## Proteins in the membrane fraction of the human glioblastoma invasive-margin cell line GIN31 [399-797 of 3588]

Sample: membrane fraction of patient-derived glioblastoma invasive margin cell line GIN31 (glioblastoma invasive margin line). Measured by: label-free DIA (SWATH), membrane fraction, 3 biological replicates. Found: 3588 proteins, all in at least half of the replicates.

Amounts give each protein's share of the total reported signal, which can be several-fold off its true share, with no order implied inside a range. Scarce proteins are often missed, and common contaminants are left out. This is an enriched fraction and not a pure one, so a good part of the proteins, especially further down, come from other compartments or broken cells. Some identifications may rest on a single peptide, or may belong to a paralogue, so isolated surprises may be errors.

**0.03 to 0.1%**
AAAS (Aladin); ABCE1 (ATP-binding cassette sub-family E member 1); ABCF2 (ATP-binding cassette sub-family F member 2); ABHD10 (Palmitoyl-protein thioesterase ABHD10, mitochondrial); ABHD12 (Lysophosphatidylserine lipase ABHD12); ACAA1 (3-ketoacyl-CoA thiolase, peroxisomal); ACAA2 (3-ketoacyl-CoA thiolase, mitochondrial); ACO2 (Aconitate hydratase, mitochondrial); ACSL4 (Long-chain-fatty-acid--CoA ligase 4); ACTR2 (Actin-related protein 2); ACTR3 (Actin-related protein 3); AHCY (Adenosylhomocysteinase); AHCYL1 (S-adenosylhomocysteine hydrolase-like protein 1); AKR1B1 (Aldo-keto reductase family 1 member B1); ALDOC (Fructose-bisphosphate aldolase C); ANLN (Anillin); ANXA7 (Annexin A7); AP2A1 (AP-2 complex subunit alpha-1); AP2M1 (AP-2 complex subunit mu); ARHGDIA (Rho GDP-dissociation inhibitor 1); ARPC3 (Actin-related protein 2/3 complex subunit 3); ARPC4 (Actin-related protein 2/3 complex subunit 4); ARPC5 (Actin-related protein 2/3 complex subunit 5); ATP2A2 (Sarcoplasmic/endoplasmic reticulum calcium ATPase 2); ATP5F1C (ATP synthase F(1) complex subunit gamma, mitochondrial).
ATP5MF (ATP synthase F(0) complex subunit f, mitochondrial); ATP5PB (ATP synthase peripheral stalk subunit b, mitochondrial); ATP6V0C (V-type proton ATPase 16 kDa proteolipid subunit c); AXL (Tyrosine-protein kinase receptor UFO); CACNA2D1 (Voltage-dependent calcium channel subunit alpha-2/delta-1); CAP1 (Adenylyl cyclase-associated protein 1); CAPRIN1 (Caprin-1); CARS2 (Probable cysteine--tRNA ligase, mitochondrial); CBR1 (Carbonyl reductase [NADPH] 1); CCT3 (T-complex protein 1 subunit gamma); CCT4 (T-complex protein 1 subunit delta); CD70 (CD70 antigen); CDH11 (Cadherin-11); CKB (Creatine kinase B-type); CLCN7 (H(+)/Cl(-) exchange transporter 7); CLIC4 (Chloride intracellular channel protein 4); COL1A2 (Collagen alpha-2(I) chain); COL6A1 (Collagen alpha-1(VI) chain); COL6A2 (Collagen alpha-2(VI) chain); COTL1 (Coactosin-like protein); CSE1L (Exportin-2); CTNND1 (Catenin delta-1); CYRIB (CYFIP-related Rac1 interactor B); DDX5 (Probable ATP-dependent RNA helicase DDX5); DECR1 (2,4-dienoyl-CoA reductase [(3E)-enoyl-CoA-producing], mitochondrial).
DHX30 (ATP-dependent RNA helicase DHX30); DNAJC13 (DnaJ homolog subfamily C member 13); DPAGT1 (UDP-N-acetylglucosamine--dolichyl-phosphate N-acetylglucosaminephosphotransferase); ECH1 (Delta(3,5)-Delta(2,4)-dienoyl-CoA isomerase, mitochondrial); ECHS1 (Enoyl-CoA hydratase, mitochondrial); EEA1 (Early endosome antigen 1); EEF1G (Elongation factor 1-gamma); EHD1 (EH domain-containing protein 1); EIF3B (Eukaryotic translation initiation factor 3 subunit B); EIF4G1 (Eukaryotic translation initiation factor 4 gamma 1); EIF6 (Eukaryotic translation initiation factor 6); ETFB (Electron transfer flavoprotein subunit beta); FKBP2 (Peptidyl-prolyl cis-trans isomerase FKBP2); FSCN1 (Fascin); FUS (RNA-binding protein FUS); FXR1 (RNA-binding protein FXR1); G3BP1 (Ras GTPase-activating protein-binding protein 1); GART (Trifunctional purine biosynthetic protein adenosine-3); GDI2 (Rab GDP dissociation inhibitor beta); GLIPR2 (Golgi-associated plant pathogenesis-related protein 1); GLUD1 (Glutamate dehydrogenase 1, mitochondrial); GPD2 (Glycerol-3-phosphate dehydrogenase, mitochondrial); GPX1 (Glutathione peroxidase 1); GSTK1 (Glutathione S-transferase kappa 1); GSTP1 (Glutathione S-transferase P).
H2BC26 (Histone H2B type 3-B); HADH (Hydroxyacyl-coenzyme A dehydrogenase, mitochondrial); HADHB (Trifunctional enzyme subunit beta, mitochondrial); HDLBP (Vigilin); HLA-C (HLA class I histocompatibility antigen, C alpha chain); HNRNPH1 (Heterogeneous nuclear ribonucleoprotein H); HYOU1 (Hypoxia up-regulated protein 1); ILF2 (Interleukin enhancer-binding factor 2); ITGA5 (Integrin alpha-5); ITGAV (Integrin alpha-V); KCNN4 (Intermediate conductance calcium-activated potassium channel protein 4); KHSRP (Far upstream element-binding protein 2); LAMTOR1 (Ragulator complex protein LAMTOR1); LARP1 (La-related protein 1); LASP1 (LIM and SH3 domain protein 1); LETM1 (Mitochondrial proton/calcium exchanger protein); LIN7C (Protein lin-7 homolog C); LMNA (Prelamin-A/C); LONP1 (Lon protease homolog, mitochondrial); LRPAP1 (Alpha-2-macroglobulin receptor-associated protein); LRPPRC (Leucine-rich PPR motif-containing protein, mitochondrial); LSS (Lanosterol synthase); M6PR (Cation-dependent mannose-6-phosphate receptor); MAGT1 (Dolichyl-diphosphooligosaccharide--protein glycosyltransferase subunit MAGT1); MAP1LC3A (Microtubule-associated protein 1 light chain 3 alpha).
MIF (Macrophage migration inhibitory factor); MIPEP (Mitochondrial intermediate peptidase); MTCH2 (Mitochondrial carrier homolog 2); MTDH (Protein LYRIC); MYO1C (Unconventional myosin-Ic); NCL (Nucleolin); NCSTN (Nicastrin); NHERF1 (Na(+)/H(+) exchange regulatory cofactor NHE-RF1); NIPSNAP3A (Protein NipSnap homolog 3A); NNMT (Nicotinamide N-methyltransferase); NPC1 (NPC intracellular cholesterol transporter 1); NPC2 (NPC intracellular cholesterol transporter 2); NRP2 (Neuropilin-2); OAT (Ornithine aminotransferase, mitochondrial); OSTC (Oligosaccharyltransferase complex subunit OSTC); P4HA2 (Prolyl 4-hydroxylase subunit alpha-2); PALM2AKAP2 (PALM2-AKAP2 fusion protein); PCBP1 (Poly(rC)-binding protein 1); PCNA (Proliferating cell nuclear antigen); PDXK (Pyridoxal kinase); PEBP1 (Phosphatidylethanolamine-binding protein 1); PGRMC1 (Membrane-associated progesterone receptor component 1); PLEC (Plectin); PLOD1 (Procollagen-lysine,2-oxoglutarate 5-dioxygenase 1); PMPCB (Mitochondrial-processing peptidase subunit beta).
PPP1R18 (Phostensin); PRAF2 (PRA1 family protein 2); PRKAR1A (cAMP-dependent protein kinase type I-alpha regulatory subunit); PRKDC (DNA-dependent protein kinase catalytic subunit); PSMA4 (Proteasome subunit alpha type-4); PSMD8 (26S proteasome non-ATPase regulatory subunit 8); PTPA (Serine/threonine-protein phosphatase 2A activator); RAB10 (Ras-related protein Rab-10); RAB1B (Ras-related protein Rab-1B); RAB21 (Ras-related protein Rab-21); RAB23 (Ras-related protein Rab-23); RAB8A (Ras-related protein Rab-8A); RAP1B (Ras-related protein Rap-1b); RAP2B (Ras-related protein Rap-2b); RBM3 (RNA-binding protein 3); RHEB (GTP-binding protein Rheb); RNH1 (Ribonuclease inhibitor); RP2 (Protein XRP2); RPL36A (Large ribosomal subunit protein eL42); RPL39/RPL39P5 (Large ribosomal subunit protein eL39); RPS29 (Small ribosomal subunit protein uS14); RTCB (RNA-splicing ligase RtcB homolog); S100A11 (Protein S100-A11); S100A13 (Protein S100-A13); S100A6 (Protein S100-A6).
SBDS (Ribosome maturation protein SBDS); SEC11A (Signal peptidase complex catalytic subunit SEC11A); SEC61B (Protein transport protein Sec61 subunit beta); SEPTIN10 (Septin-10); SEPTIN9 (Septin-9); SERBP1 (SERPINE1 mRNA-binding protein 1); SERPINE1 (Plasminogen activator inhibitor 1); SET (Protein SET); SHMT2 (Serine hydroxymethyltransferase, mitochondrial); SIRPA (Tyrosine-protein phosphatase non-receptor type substrate 1); SLC25A13 (Electrogenic aspartate/glutamate antiporter SLC25A13, mitochondrial); SLC25A24 (Mitochondrial adenyl nucleotide antiporter SLC25A24); SLC2A1 (Solute carrier family 2, facilitated glucose transporter member 1); SLC38A2 (Sodium-coupled neutral amino acid symporter 2); SLC39A14 (Metal cation symporter ZIP14); SLC3A2 (Amino acid transporter heavy chain SLC3A2); SNX12 (Sorting nexin-12); SNX3 (Sorting nexin-3); SPTAN1 (Spectrin alpha chain, non-erythrocytic 1); SRSF3 (Serine/arginine-rich splicing factor 3); ST13 (Hsc70-interacting protein); STAU1 (Double-stranded RNA-binding protein Staufen homolog 1); SUCLA2 (Succinate--CoA ligase [ADP-forming] subunit beta, mitochondrial); TAPBP (Tapasin); TECR (Very-long-chain enoyl-CoA reductase).
TKT (Transketolase); TLN1 (Talin-1); TM9SF2 (Transmembrane 9 superfamily member 2); TMCO1 (Calcium load-activated calcium channel); TMED4 (Transmembrane emp24 domain-containing protein 4); TMEM109 (Voltage-gated monoatomic cation channel TMEM109); TMEM33 (Transmembrane protein 33); TMX1 (Thioredoxin-related transmembrane protein 1); TMX3 (Protein disulfide-isomerase TMX3); TPP2 (Tripeptidyl-peptidase 2); TSPAN3 (Tetraspanin-3); TUBA1A (Tubulin alpha-1A chain); TXN (Thioredoxin); UBA1 (Ubiquitin-like modifier-activating enzyme 1); UBE2V1 (Ubiquitin-conjugating enzyme E2 variant 1); UGGT1 (UDP-glucose:glycoprotein glucosyltransferase 1); UPF1 (Regulator of nonsense transcripts 1); VAMP2 (Vesicle-associated membrane protein 2); VAPA (Vesicle-associated membrane protein-associated protein A); XRCC5 (X-ray repair cross-complementing protein 5); XRCC6 (X-ray repair cross-complementing protein 6); YWHAB (14-3-3 protein beta/alpha); YWHAQ (14-3-3 protein theta); ZMPSTE24 (CAAX prenyl protease 1 homolog).

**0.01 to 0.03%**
ACLY (ATP-citrate synthase); ACOT7 (Cytosolic acyl coenzyme A thioester hydrolase); ACOT9 (Acyl-coenzyme A thioesterase 9, mitochondrial); ACSL1 (Long-chain-fatty-acid--CoA ligase 1); ACSL3 (Fatty acid CoA ligase Acsl3); ADPGK (ADP-dependent glucokinase); AGPS (Alkyldihydroxyacetonephosphate synthase, peroxisomal); AHSA1 (Activator of 90 kDa heat shock protein ATPase homolog 1); AK3 (GTP:AMP phosphotransferase AK3, mitochondrial); ALDH18A1 (Delta-1-pyrroline-5-carboxylate synthase); ANP32B (Acidic leucine-rich nuclear phosphoprotein 32 family member B); AP1B1 (AP-1 complex subunit beta-1); AP2B1 (AP-2 complex subunit beta); ARPC1B (Actin-related protein 2/3 complex subunit 1B).
ASAH1 (Acid ceramidase); ATG9A (Autophagy-related protein 9A); ATP1B1 (Sodium/potassium-transporting ATPase subunit beta-1); ATP2B1 (Plasma membrane calcium-transporting ATPase 1); ATP6V1E1 (V-type proton ATPase subunit E 1); BZW2 (eIF5-mimic protein 1); C3 (Complement C3); CAMK2D (Calcium/calmodulin-dependent protein kinase type II subunit delta); CAPN1 (Calpain-1 catalytic subunit); CAPZB (F-actin-capping protein subunit beta); CARM1 (Histone-arginine methyltransferase CARM1); CAV2 (Caveolin-2); CCT6A (T-complex protein 1 subunit zeta); CCT8 (T-complex protein 1 subunit theta).
CDH2 (Cadherin-2); CEP41 (Centrosomal protein of 41 kDa); CERS2 (Ceramide synthase 2); CHCHD3 (MICOS complex subunit MIC19); CNP (2',3'-cyclic-nucleotide 3'-phosphodiesterase); COL1A1 (Collagen alpha-1(I) chain); COPA (Coatomer subunit alpha); CPT1A (Carnitine O-palmitoyltransferase 1, liver isoform); CRTAP (Cartilage-associated protein); CTSA (Lysosomal protective protein); CYB5R1 (NADH-cytochrome b5 reductase 1); CYC1 (Cytochrome c1, heme protein, mitochondrial); DAG1 (Dystroglycan 1); DDX1 (ATP-dependent RNA helicase DDX1).
DDX3X (ATP-dependent RNA helicase DDX3X); DDX6 (Probable ATP-dependent RNA helicase DDX6); DERL1 (Derlin-1); DHRS7 (Dehydrogenase/reductase SDR family member 7); DHX29 (ATP-dependent RNA helicase DHX29); DLAT (Dihydrolipoyllysine-residue acetyltransferase component of pyruvate dehydrogenase complex, mitochondrial); DLG1 (Disks large homolog 1); DNM2 (Dynamin-2); DST (Dystonin); DYNC1H1 (Cytoplasmic dynein 1 heavy chain 1); EBP (3-beta-hydroxysteroid-Delta(8),Delta(7)-isomerase); ECI2 (Enoyl-CoA delta isomerase 2); EEF1D (Elongation factor 1-delta); EHD4 (EH domain-containing protein 4).
EIF1AX (Eukaryotic translation initiation factor 1A, X-chromosomal); EIF2S1 (Eukaryotic translation initiation factor 2 subunit 1); EIF2S2 (Eukaryotic translation initiation factor 2 subunit 2); EIF2S3 (Eukaryotic translation initiation factor 2 subunit 3); EIF4E (Eukaryotic translation initiation factor 4E); EPHX1 (Epoxide hydrolase 1); ERGIC1 (Endoplasmic reticulum-Golgi intermediate compartment protein 1); ESYT2 (Extended synaptotagmin-2); FECH (Ferrochelatase, mitochondrial); FIS1 (Mitochondrial fission 1 protein); FKBP3 (Peptidyl-prolyl cis-trans isomerase FKBP3); FLNB (Filamin-B); FLOT1 (Flotillin-1); FLOT2 (Flotillin-2).
GALNT2 (Polypeptide N-acetylgalactosaminyltransferase 2); GALNT7 (N-acetylgalactosaminyltransferase 7); GAS6 (Growth arrest-specific protein 6); GBA1 (Lysosomal acid glucosylceramidase); GLG1 (Golgi apparatus protein 1); GNA13 (Guanine nucleotide-binding protein subunit alpha-13); GPNMB (Transmembrane glycoprotein NMB); GPX4 (Phospholipid hydroperoxide glutathione peroxidase GPX4); GPX8 (Probable glutathione peroxidase 8); HACD2 (Very-long-chain (3R)-3-hydroxyacyl-CoA dehydratase 2); HARS2 (Histidine--tRNA ligase, mitochondrial); HEXA (Beta-hexosaminidase subunit alpha); HGS (Hepatocyte growth factor-regulated tyrosine kinase substrate); HIBADH (3-hydroxyisobutyrate dehydrogenase, mitochondrial).
HINT1 (Adenosine 5'-monophosphoramidase HINT1); HMGB2 (High mobility group protein B2); HNRNPA3 (Heterogeneous nuclear ribonucleoprotein A3); HNRNPAB (Heterogeneous nuclear ribonucleoprotein A/B); HNRNPL (Heterogeneous nuclear ribonucleoprotein L); HSD17B10 (3-hydroxyacyl-CoA dehydrogenase type-2); ICAM1 (Intercellular adhesion molecule 1); IDH2 (Isocitrate dehydrogenase [NADP], mitochondrial); IDH3A (Isocitrate dehydrogenase [NAD] subunit alpha, mitochondrial); IL13RA2 (Interleukin-13 receptor subunit alpha-2); ILF3 (Interleukin enhancer-binding factor 3); IMMT (MICOS complex subunit MIC60); IPO5 (Importin-5); ITGB5 (Integrin beta-5).
KDELR3 (ER lumen protein-retaining receptor 3); KDSR (3-ketodihydrosphingosine reductase); KHDRBS1 (KH domain-containing, RNA-binding, signal transduction-associated protein 1); MDH1 (Malate dehydrogenase, cytoplasmic); MFGE8 (Lactadherin); MGST1 (Microsomal glutathione S-transferase 1); MOXD1 (DBH-like monooxygenase protein 1); MT-ATP6 (ATP synthase F(0) complex subunit a); MT2A (Metallothionein-2); MTHFD1 (C-1-tetrahydrofolate synthase, cytoplasmic); MXRA8 (Matrix remodeling-associated protein 8); NCLN (BOS complex subunit NCLN); NDUFB5 (NADH dehydrogenase [ubiquinone] 1 beta subcomplex subunit 5, mitochondrial); NONO (Non-POU domain-containing octamer-binding protein).
NSDHL (Sterol-4-alpha-carboxylate 3-dehydrogenase, decarboxylating); NSF (Vesicle-fusing ATPase); NT5DC2 (5'-nucleotidase domain-containing protein 2); NUCB2 (Nucleobindin-2); OGDH (2-oxoglutarate dehydrogenase complex component E1); OSBPL3 (Oxysterol-binding protein-related protein 3); P3H1 (Prolyl 3-hydroxylase 1); PALLD (Palladin); PCMT1 (Protein-L-isoaspartate(D-aspartate) O-methyltransferase); PCYOX1 (Prenylcysteine oxidase 1); PDAP1 (28 kDa heat- and acid-stable phosphoprotein); PDCD6IP (Programmed cell death 6-interacting protein); PDE1C (Dual specificity calcium/calmodulin-dependent 3',5'-cyclic nucleotide phosphodiesterase 1C); PDHA1 (Pyruvate dehydrogenase E1 component subunit alpha, somatic form, mitochondrial).
PDHB (Pyruvate dehydrogenase E1 component subunit beta, mitochondrial); PICALM (Phosphatidylinositol-binding clathrin assembly protein); PLPP1 (Phospholipid phosphatase 1); PLS3 (Plastin-3); POFUT2 (GDP-fucose protein O-fucosyltransferase 2); PPP1CA (Serine/threonine-protein phosphatase PP1-alpha catalytic subunit); PRCP (Lysosomal Pro-X carboxypeptidase); PRDX5 (Peroxiredoxin-5, mitochondrial); PRDX6 (Peroxiredoxin-6); PTGES3 (Prostaglandin E synthase 3); PTMS (Parathymosin); PTPN1 (Tyrosine-protein phosphatase non-receptor type 1); PTPRG (Receptor-type tyrosine-protein phosphatase gamma); PYGB (Glycogen phosphorylase, brain form).
RAB18 (Ras-related protein Rab-18); RAC2 (Ras-related C3 botulinum toxin substrate 2); RDX (Radixin); RHOG (Rho-related GTP-binding protein RhoG); RMDN3 (Regulator of microtubule dynamics protein 3); RNPEP (Aminopeptidase B); RPL36AL (Ribosomal protein eL42-like); RPL37A (Large ribosomal subunit protein eL43); RPLP2 (Large ribosomal subunit protein P2); SACM1L (Phosphatidylinositol-3-phosphatase SAC1); SCCPDH (Saccharopine dehydrogenase-like oxidoreductase); SCRIB (Protein scribble homolog); SDHA (Succinate dehydrogenase [ubiquinone] flavoprotein subunit, mitochondrial); SEC23A (Protein transport protein Sec23A).
SEC31A (Protein transport protein Sec31A); SGCD (Delta-sarcoglycan); SH3BGRL3 (SH3 domain-binding glutamic acid-rich-like protein 3); SLC12A9 (Solute carrier family 12 member 9); SLC16A3 (Monocarboxylate transporter 4); SLC25A1 (Tricarboxylate transport protein, mitochondrial); SLC25A11 (Mitochondrial 2-oxoglutarate/malate carrier protein); SLC35B2 (Adenosine 3'-phospho 5'-phosphosulfate transporter 1); SLC44A2 (Choline transporter-like protein 2); SLC7A1 (High affinity cationic amino acid transporter 1); SLIRP (SRA stem-loop-interacting RNA-binding protein, mitochondrial); SNTB2 (Beta-2-syntrophin); SOAT1 (Sterol O-acyltransferase 1); SPCS3 (Signal peptidase complex subunit 3).
SRP14 (Signal recognition particle 14 kDa protein); STARD3NL (STARD3 N-terminal-like protein); STIP1 (Stress-induced-phosphoprotein 1); STT3B (Dolichyl-diphosphooligosaccharide--protein glycosyltransferase subunit STT3B); STX4 (Syntaxin-4); STX7 (Syntaxin-7); SUCLG1 (Succinate--CoA ligase [ADP/GDP-forming] subunit alpha, mitochondrial); SUMO2 (Small ubiquitin-related modifier 2); SYNGR2 (Synaptogyrin-2); TBCD (Tubulin-specific chaperone D); TCP1 (T-complex protein 1 subunit alpha); TIMM44 (Mitochondrial import inner membrane translocase subunit TIM44); TIMM50 (Mitochondrial import inner membrane translocase subunit TIM50); TM9SF3 (Transmembrane 9 superfamily member 3).
TMA7 (Translation machinery-associated protein 7); TMEM106B (Transmembrane protein 106B); TMEM167A (Protein kish-A); TOLLIP (Toll-interacting protein); TOMM40 (Mitochondrial import receptor subunit TOM40 homolog); TPM1 (Tropomyosin alpha-1 chain); TRAP1 (Heat shock protein 75 kDa, mitochondrial); TTYH3 (Protein tweety homolog 3); UBE2D3 (Ubiquitin-conjugating enzyme E2 D3); UQCR10 (Cytochrome b-c1 complex subunit 9); UQCRC2 (Cytochrome b-c1 complex subunit 2, mitochondrial); USP39 (Ubiquitin carboxyl-terminal hydrolase 39); VCL (Vinculin); VKORC1L1 (Vitamin K epoxide reductase complex subunit 1-like protein 1).
VMA21 (Vacuolar ATPase assembly integral membrane protein VMA21); VPS13C (Intermembrane lipid transfer protein VPS13C); VPS35 (Vacuolar protein sorting-associated protein 35); YKT6 (Synaptobrevin homolog YKT6).